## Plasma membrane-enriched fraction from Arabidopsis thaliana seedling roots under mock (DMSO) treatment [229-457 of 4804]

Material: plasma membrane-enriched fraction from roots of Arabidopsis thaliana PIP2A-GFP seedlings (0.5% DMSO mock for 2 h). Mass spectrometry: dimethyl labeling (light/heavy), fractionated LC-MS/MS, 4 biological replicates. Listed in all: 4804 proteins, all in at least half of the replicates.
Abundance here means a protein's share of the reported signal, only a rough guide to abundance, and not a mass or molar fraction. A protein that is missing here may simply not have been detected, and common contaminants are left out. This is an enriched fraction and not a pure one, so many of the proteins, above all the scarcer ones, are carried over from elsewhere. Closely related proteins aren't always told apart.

TRAF-like family protein (At1g58270): 0.084%; Peroxidase 44 (PER44): 0.083%, known location: secreted; Cytochrome b (MT-CYB): 0.083%, known location: mitochondrion; Trans-cinnamate 4-monooxygenase (CYP73A5): 0.083%, known location: membrane; Small ribosomal subunit protein uS17x (RPS11C): 0.082%, known location: cytoplasm; NADH dehydrogenase [ubiquinone] 1 alpha subcomplex subunit 13-B (At2g33220): 0.082%, known location: mitochondrion; Putative calcium-transporting ATPase 11, plasma membrane-type (ACA11): 0.082%, known location: membrane; Probable inactive receptor kinase RLK902 (RLK902): 0.081%, known location: cell membrane; Large ribosomal subunit protein uL16z (RPL10A): 0.081%, known location: cytoplasm and nucleus.
LOCATED IN: mitochondrion, chloroplast thylakoid membrane, chloroplast, plastid, chloroplast envelope (At5g23890): 0.081%; catalytics (At5g11560): 0.081%; Cytochrome c1 2, heme protein, mitochondrial (CYC1-2): 0.081%, known location: mitochondrion; Photosystem II D2 protein (psbD): 0.08%, known location: plastid and chloroplast; V-type proton ATPase subunit G1 (VHA-G1): 0.08%, known location: cell membrane and vacuole; Ferric reduction oxidase 2 (FRO2): 0.08%, known location: cell membrane; Histone H2B.10 (At5g22880/At3g46030/At1g07790/…): 0.08%, known location: nucleus and chromosome; Probable aquaporin PIP1-4 (PIP1.4): 0.079%, known location: cell membrane; Alpha-soluble NSF attachment protein 2 (ASNAP2): 0.079%, known location: membrane.
Cytochrome c oxidase subunit 5b-2, mitochondrial (COX5B-2): 0.078%, known location: mitochondrion; Ras-related protein RABG3f (RABG3F): 0.078%, known location: endosome membrane and vacuole; Probable nucleolar protein 5-1 (NOP5-1): 0.077%, known location: nucleus and nucleolus; Calcium-dependent protein kinase 9 (CPK9): 0.077%, known location: cell membrane; Small ribosomal subunit protein uS13z/uS13y/uS13x (RPS18A): 0.076%, known location: cytoplasm; glycine-rich protein (At1g27090): 0.076%; Transmembrane 9 superfamily member 11 (TMN11): 0.076%, known location: endosome membrane and Golgi; Probable methyltransferase PMT8 (At1g04430): 0.076%, known location: Golgi; Prohibitin-1, mitochondrial (PHB1): 0.075%, known location: mitochondrion.
V-type proton ATPase subunit a2 (VHA-a2): 0.075%, known location: vacuole; unknown protein (AT1G67350): 0.075%; Ras-related protein RABD2c (RABD2C): 0.075%, known location: cell membrane and Golgi; Plasma membrane-associated cation-binding protein 1 (PCAP1): 0.075%, known location: cell membrane and cytoplasm; Photosystem I reaction center subunit II-1, chloroplastic (psaD1): 0.074%, known location: plastid and chloroplast; DExH-box ATP-dependent RNA helicase DExH12 (BRR2A): 0.074%, known location: nucleus; protein kinase-related (At3g46280): 0.074%; Small ribosomal subunit protein uS9x (RPS16C): 0.074%, known location: cytoplasm; Cytochrome c oxidase subunit 2 (COX2): 0.074%, known location: mitochondrion.
Probable inactive receptor kinase At2g26730 (At2g26730): 0.074%, known location: membrane; Mitochondrial outer membrane protein porin 4 (VDAC4): 0.073%, known location: cell membrane and mitochondrion; Small ribosomal subunit protein uS12y (RPS23B/RPS23A): 0.073%; rRNA 2'-O-methyltransferase fibrillarin 2 (FIB2/FIB1): 0.073%, known location: nucleus and nucleolus; Peroxidase 21 (PER21): 0.073%; Hypersensitive-induced response protein 4 (HIR4): 0.072%, known location: cell membrane; Gamma carbonic anhydrase 1, mitochondrial (GAMMACA1): 0.072%, known location: mitochondrion; Dihydrolipoyllysine-residue acetyltransferase component 4 of pyruvate dehydrogenase complex, chloroplastic (LTA2): 0.072%, known location: plastid and chloroplast; light harvesting complex photosystem II subunit 6 (AT1G15820.1): 0.072%.
Ras-related protein RABH1b (RABH1B): 0.071%, known location: Golgi and cytoplasm; Serine/threonine-protein kinase BSK3 (BSK3): 0.071%, known location: cell membrane; ABC transporter A family member 2 (ABCA2): 0.071%, known location: membrane; Chlorophyll a-b binding protein CP29.1, chloroplastic (LHCB4.1): 0.071%, known location: plastid and chloroplast; Pre-mRNA-processing-splicing factor 8A (PRP8A/PRP8B): 0.071%, known location: nucleus; ABC transporter B family member 19 (ABCB19): 0.07%, known location: cell membrane; Probable acyl-CoA dehydrogenase IBR3 (IBR3): 0.07%, known location: peroxisome; Non-classical arabinogalactan protein 31 (AGP31): 0.07%, known location: secreted and cell wall; Protein PLANT CADMIUM RESISTANCE 2 (PCR2): 0.069%, known location: cell membrane.
Putative clathrin assembly protein At2g25430 (At2g25430): 0.069%, known location: membrane and clathrin-coated pit; Large ribosomal subunit protein uL30w (RPL7D): 0.068%; Vesicle-associated membrane protein 711 (VAMP711): 0.068%, known location: vacuole and prevacuolar compartment membrane; Outer membrane OMP85 family protein (AT3G11070.1): 0.068%; Transmembrane 9 superfamily member 12 (TMN12): 0.068%, known location: endosome membrane and Golgi; Leucine-rich repeat protein kinase family protein (AT1G51850.1): 0.068%; Eukaryotic aspartyl protease family protein (At3g51330): 0.067%; Callose synthase 9 (CALS9): 0.066%, known location: cell membrane; unknown protein (AT5G59613.2): 0.066%.
Carbohydrate-binding-like fold (At3g62360): 0.066%; HIPL2 protein (HIPL2): 0.066%, known location: cell membrane; Sugar transport protein 4 (STP4): 0.066%, known location: cell membrane; Myrosinase 4 (TGG4): 0.066%; Bifunctional enolase 2/transcriptional activator (ENO2): 0.066%, known location: cytoplasm and cytosol; Histone H3.1 (HTR2/At5g65350): 0.066%, known location: nucleus and chromosome; NADH dehydrogenase [ubiquinone] 1 beta subcomplex subunit 7 (At2g02050): 0.066%, known location: mitochondrion; Histone H1.2 (At2g30620): 0.065%, known location: nucleus and chromosome; Endoglucanase 10 (At1g75680): 0.065%, known location: secreted.
Large ribosomal subunit protein eL27y (RPL27B): 0.065%; Calcium-dependent protein kinase 32 (CPK32): 0.064%, known location: nucleus and membrane; Probable inactive receptor kinase At1g48480 (RKL1): 0.064%, known location: cell membrane; Ras-related protein RABB1c (RABB1C): 0.063%, known location: cell membrane; Small ribosomal subunit protein uS3z (RPS3A): 0.063%; Uncharacterized GPI-anchored protein At5g19230 (At5g19230): 0.063%, known location: cell membrane; Large ribosomal subunit protein uL30y (RPL7B): 0.063%; Probable mitochondrial-processing peptidase subunit alpha-2, chloroplastic/mitochondrial (MPPalpha2): 0.062%, known location: plastid and chloroplast; Sucrase/ferredoxin-like family protein (At3g27570): 0.062%.
V-type proton ATPase subunit d1 (VHA-d1): 0.062%, known location: vacuole; Very-long-chain 3-oxoacyl-CoA reductase 1 (KCR1): 0.062%, known location: endoplasmic reticulum; Proline-rich protein 3 (PRP3): 0.062%, known location: secreted and cell wall; Arabinosyltransferase RRA3 (RRA3): 0.062%, known location: Golgi; Kunitz trypsin inhibitor 5 (KTI5): 0.062%, known location: endoplasmic reticulum; Protein TIC110, chloroplastic (TIC110): 0.062%, known location: plastid and chloroplast; Cytochrome B5 isoform D (CYTB5-D): 0.061%, known location: endoplasmic reticulum; Mitochondrial carnitine/acylcarnitine carrier-like protein (BOU): 0.061%, known location: mitochondrion; Non-specific phospholipase C3 (NPC3): 0.061%.
L-ascorbate peroxidase 1, cytosolic (APX1): 0.061%, known location: cytoplasm; Cytochrome c oxidase subunit 6a, mitochondrial (COX6A): 0.06%, known location: mitochondrion; Annexin D1 (ANN1): 0.06%, known location: cytoplasm and cytosol; Probable leucine-rich repeat receptor-like serine/threonine-protein kinase At3g14840 (LRR-RLK): 0.06%, known location: cell membrane; Beta-fructofuranosidase, insoluble isoenzyme CWINV1 (CWINV1): 0.06%, known location: secreted and extracellular space; Ammonium transporter 1 member 3 (AMT1-3): 0.059%, known location: cell membrane; Ras-related protein RABC1 (RABC1): 0.059%, known location: cell membrane; Putative H/ACA ribonucleoprotein complex subunit 1-like protein 1 (At3g03920): 0.059%, known location: nucleus and nucleolus; Putative cadmium/zinc-transporting ATPase HMA4 (HMA4): 0.059%, known location: membrane.
Peroxidase 69 (PER69): 0.058%, known location: secreted; Chlorophyll a-b binding protein CP29.2, chloroplastic (LHCB4.2): 0.058%, known location: plastid and chloroplast; 2Fe-2S ferredoxin-like superfamily protein (AT3G07480.1): 0.058%; Eukaryotic initiation factor 4A-1 (EIF4A1): 0.058%, known location: cytoplasm; Protein IQ-DOMAIN 32 (IQD32): 0.058%, known location: nucleus and cytoplasm; NADH dehydrogenase [ubiquinone] iron-sulfur protein 4, mitochondrial (FRO1): 0.057%, known location: mitochondrion; Glutamine synthetase cytosolic isozyme 1-2 (GLN1-2): 0.057%, known location: cytoplasm; Large ribosomal subunit protein eL21x/eL21w (RPL21E/RPL21A): 0.057%; Chlorophyll a-b binding protein 4, chloroplastic (LHCA4): 0.056%, known location: plastid and chloroplast.
Large ribosomal subunit protein eL33y (RPL35AC/RPL35AA): 0.056%; unknown protein (At4g30010): 0.056%; Large ribosomal subunit protein uL4y (RPL4D): 0.056%; Glutathione S-transferase F8, chloroplastic (GSTF8): 0.055%, known location: plastid and chloroplast; Transmembrane 9 superfamily member 8 (TMN8): 0.055%, known location: endosome membrane and Golgi; Pathogenesis-related thaumatin superfamily protein (At2g28790): 0.055%; B12D protein (At3g48140): 0.054%; Callose synthase 2 (CALS2): 0.054%, known location: cell membrane; Cytochrome c oxidase subunit 5b-1, mitochondrial (COX5B-1): 0.054%, known location: mitochondrion.
Prohibitin-6, mitochondrial (PHB6): 0.054%, known location: mitochondrion; Callose synthase 10 (CALS10): 0.054%, known location: cell membrane; Photosystem II 22 kDa protein, chloroplastic (PSBS): 0.054%, known location: plastid and chloroplast; Probable methyltransferase PMT20 (At1g31850): 0.053%, known location: Golgi; Membrane protein of ER body-like protein (MEBL): 0.053%, known location: endoplasmic reticulum; 3-deoxy-manno-octulosonate cytidylyltransferase, mitochondrial (KDSB): 0.053%, known location: mitochondrion; Cytochrome b561 and DOMON domain-containing protein At3g25290 (At3g25290): 0.053%, known location: membrane; UDP-glucuronic acid decarboxylase 1 (UXS1): 0.053%, known location: Golgi; Proline-rich receptor-like protein kinase PERK1 (PERK1): 0.053%, known location: cell membrane.
Mitochondrial pyruvate carrier 3 (MPC3/MPC2): 0.053%, known location: mitochondrion; Succinate dehydrogenase [ubiquinone] iron-sulfur subunit 1, mitochondrial (SDH2-1): 0.053%, known location: mitochondrion; Protein NRT1/ PTR FAMILY 8.3 (NPF8.3): 0.053%, known location: vacuole; Mitochondrial import receptor subunit TOM9-2 (TOM9-2): 0.053%, known location: mitochondrion; Syntaxin-122 (SYP122): 0.053%, known location: membrane; ATP synthase gamma chain 1, chloroplastic (ATPC1): 0.053%, known location: plastid and chloroplast; Mitochondrial adenine nucleotide transporter ADNT1 (ADNT1): 0.053%, known location: mitochondrion; Small ribosomal subunit protein uS10z/uS10x (RPS20A): 0.053%; Dolichyl-diphosphooligosaccharide--protein glycosyltransferase 48 kDa subunit (OST48): 0.052%, known location: endoplasmic reticulum.
Outer envelope pore protein 16-3, chloroplastic/mitochondrial (OEP163): 0.052%, known location: plastid and chloroplast; 110 kDa U5 small nuclear ribonucleoprotein component CLO (CLO): 0.052%, known location: nucleus; Remorin (DBP): 0.051%; Protein transport protein SEC31 homolog B (SEC31B): 0.051%, known location: Golgi and endoplasmic reticulum; Transmembrane 9 superfamily member 1 (TMN1): 0.051%, known location: endosome membrane and Golgi; Probable NAD(P)H dehydrogenase (quinone) FQR1-like 2 (At4g36750): 0.051%, known location: cell membrane; Mitochondrial pyruvate carrier 4 (MPC4): 0.051%, known location: mitochondrion; NADH-ubiquinone oxidoreductase chain 1 (ND1): 0.05%, known location: mitochondrion; Probable xyloglucan endotransglucosylase/hydrolase protein 17 (XTH17): 0.05%, known location: secreted and cell wall.
Outer membrane OMP85 family protein (AT5G05520.1): 0.05%; ABC transporter B family member 11 (ABCB11): 0.05%, known location: membrane; ATPase, F0 complex, subunit B/B, bacterial/chloroplast (At4g32260): 0.05%; Small ribosomal subunit protein eS25y (RPS25B): 0.05%; Glucuronoxylan 4-O-methyltransferase 3 (GXM3): 0.05%, known location: Golgi; Prolyl 4-hydroxylase 5 (P4H5): 0.05%, known location: endoplasmic reticulum and Golgi; Clathrin light chain 1 (At2g20760): 0.05%, known location: cytoplasmic vesicle membrane and membrane; Receptor-like protein kinase HERK 1 (HERK1): 0.049%, known location: cell membrane; Serine/threonine-protein kinase BSK7 (BSK7): 0.049%, known location: cell membrane.
Malate dehydrogenase 1, cytoplasmic (MDH1): 0.049%, known location: cytoplasm; Photosystem I P700 chlorophyll a apoprotein A2 (psaB): 0.049%, known location: plastid and chloroplast; Cupredoxin superfamily protein (At1g72230): 0.049%; Probable pectin methyltransferase QUA3 (QUA3): 0.049%, known location: Golgi; Phosphoinositide phospholipase C 2 (PLC2): 0.049%, known location: cell membrane; Peroxisomal and mitochondrial division factor 2 (PMD2): 0.049%, known location: mitochondrion; Patatin-like protein 1 (PLP1): 0.048%, known location: cytoplasm; Large ribosomal subunit protein eL15z (RPL15A/RPL15B): 0.048%; Large ribosomal subunit protein eL6y (RPL6B/RPL6C): 0.048%.
Patellin-3 (PATL3): 0.048%, known location: membrane and cytoplasm; Phosphoenolpyruvate/phosphate translocator 1, chloroplastic (PPT1): 0.048%, known location: plastid and chloroplast; Mechanosensitive ion channel protein 9 (MSL9): 0.048%, known location: cell membrane; Prohibitin-4, mitochondrial (PHB4): 0.048%, known location: mitochondrion; Probable methyltransferase PMT21 (ERD3): 0.048%, known location: endoplasmic reticulum; LRR receptor-like serine/threonine-protein kinase IOS1 (IOS1): 0.047%, known location: cell membrane; Large ribosomal subunit protein eL28y (RPL28C): 0.047%; NDR1/HIN1-like protein 3 (NHL3): 0.047%, known location: cell membrane; Tetraspanin-18 (TOM2AH2): 0.047%, known location: membrane and vacuole.
Catalase-3 (CAT3): 0.046%, known location: peroxisome; INVOLVED IN: protein processing (At3g44330): 0.046%; Guanine nucleotide-binding protein-like NSN1 (NSN1): 0.046%, known location: nucleus and nucleolus; H/ACA ribonucleoprotein complex subunit 2-like protein (At5g08180): 0.046%, known location: nucleus and nucleolus; Zinc transporter 2 (ZIP2): 0.046%, known location: cell membrane; Receptor-like kinase TMK4 (TMK4): 0.046%, known location: membrane; ATP synthase subunit b, chloroplastic (atpF): 0.046%, known location: plastid and chloroplast; Fasciclin-like arabinogalactan protein 13 (FLA13): 0.046%, known location: cell membrane; Large ribosomal subunit protein eL43y (RPL37AC/RPL37AB): 0.046%.
Protein of unknown function (DUF2921) (At1g52780): 0.046%; Small ribosomal subunit protein uS19x (RPS15D/RPS15A): 0.045%, known location: cytoplasm; AMP deaminase (AMPD): 0.045%, known location: membrane and microsome membrane; ABC transporter G family member 2 (ABCG2): 0.045%, known location: membrane; Hydroxyproline O-arabinosyltransferase 1 (HPAT1): 0.045%, known location: Golgi; Calnexin homolog 1 (CNX1): 0.045%, known location: endoplasmic reticulum; Small ribosomal subunit protein eS7y (RPS7B): 0.045%; Peptidyl-prolyl cis-trans isomerase CYP21-4 (CYP21-4): 0.045%, known location: membrane; Patellin-1 (PATL1): 0.044%, known location: membrane and cytoplasm.
Mitochondrial import inner membrane translocase subunit TIM17-2 (TIM17-2): 0.044%, known location: mitochondrion; Phosphoenolpyruvate carboxylase 3 (PPC3): 0.044%, known location: cytoplasm; Mitochondrial import receptor subunit TOM5 homolog (TOM5): 0.044%, known location: mitochondrion; Ras-related protein RABG3a (RABG3A): 0.044%, known location: cell membrane; Large ribosomal subunit protein uL29w (RPL35D): 0.043%; Large ribosomal subunit protein uL13z (RPL13AA): 0.043%; Phosphoglycerate kinase 3, cytosolic (PGK3): 0.043%, known location: cytoplasm; Sucrose transport protein SUC1 (SUC1): 0.043%, known location: membrane; Probable clathrin assembly protein At4g32285 (At4g32285): 0.042%, known location: membrane and clathrin-coated pit.
Respiratory burst oxidase homolog protein D (RBOHD): 0.042%, known location: membrane; ATP synthase subunit epsilon, mitochondrial (At1g51650): 0.042%, known location: mitochondrion; Histone H2A.6 (RAT5/At4g27230/At1g51060): 0.042%, known location: nucleus and chromosome; Alba DNA/RNA-binding protein (At1g76010): 0.042%; Cellulose synthase A catalytic subunit 3 [UDP-forming] (CESA3): 0.042%, known location: cell membrane and Golgi; Cytochrome P450 81F4 (CYP81F4): 0.042%, known location: membrane; Protein DUF642 L-GALACTONO-1,4-LACTONE-RESPONSIVE GENE 2 (DGR2): 0.042%, known location: secreted and cell wall; Tripeptidyl-peptidase 2 (TPP2): 0.042%; 14-3-3-like protein GF14 nu (GRF7): 0.042%, known location: nucleus and cytoplasm.
S-adenosylmethionine synthase 3 (METK3): 0.041%, known location: cytoplasm; Probably inactive leucine-rich repeat receptor-like protein kinase IMK2 (IMK2): 0.041%, known location: cell membrane; Photosystem I chlorophyll a/b-binding protein 3-1, chloroplastic (LHCA3): 0.041%, known location: plastid and chloroplast; unknown protein (At2g31490): 0.041%; Small ribosomal subunit protein eS27w (RPS27D): 0.04%; ATP-dependent zinc metalloprotease FTSH 2, chloroplastic (FTSH2): 0.04%, known location: plastid and chloroplast; Sulfate transporter 1.2 (SULTR1;2): 0.04%, known location: cell membrane; Ras-related protein RABA1b (RABA1B): 0.04%, known location: cell membrane; Protein of unknown function (DUF1295) (AT1G73650): 0.04%.
unknown protein (At2g30930): 0.04%; ATP-dependent zinc metalloprotease FTSH 4, mitochondrial (FTSH4): 0.04%, known location: mitochondrion; Jacalin-related lectin 4 (JAL4): 0.039%; Vesicle transport v-SNARE 11 (VTI11): 0.039%, known location: Golgi and prevacuolar compartment membrane; Membrane steroid-binding protein 2 (MSBP2): 0.039%, known location: cell membrane; Ethanolamine-phosphate cytidylyltransferase (PECT1): 0.039%, known location: mitochondrion; HIPL1 protein (HIPL1): 0.039%, known location: cell membrane; Equilibrative nucleotide transporter 1 (ENT1): 0.039%, known location: vacuole; NADH-ubiquinone oxidoreductase chain 2 (ND2): 0.039%, known location: mitochondrion.
Uncharacterized protein At3g61260 (At3g61260): 0.038%, known location: cell membrane; Mitochondrial import receptor subunit TOM20-2 (TOM20-2): 0.038%, known location: mitochondrion; Receptor-like cytoplasmic kinase 1 (CARK1): 0.038%, known location: cytoplasm and cytosol; ATP synthase subunit delta, chloroplastic (ATPD): 0.038%, known location: plastid and chloroplast.